**Succinate dehydrogenase [ubiquinone] iron-sulfur subunit, mitochondrial (SDH2), Chlamydomonas reinhardtii**

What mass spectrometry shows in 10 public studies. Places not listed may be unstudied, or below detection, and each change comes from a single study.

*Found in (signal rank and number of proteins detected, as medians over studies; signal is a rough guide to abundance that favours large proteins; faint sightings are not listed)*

  cultured cells  #500 of 1900 (9 studies, middle half 290 to 640)

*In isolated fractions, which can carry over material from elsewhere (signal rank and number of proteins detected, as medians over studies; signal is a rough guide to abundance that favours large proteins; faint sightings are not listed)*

  cultured cells, mitochondria  #41 of 600 (1 study)
  cultured cells, thylakoid membranes  #81 of 1300 (1 study)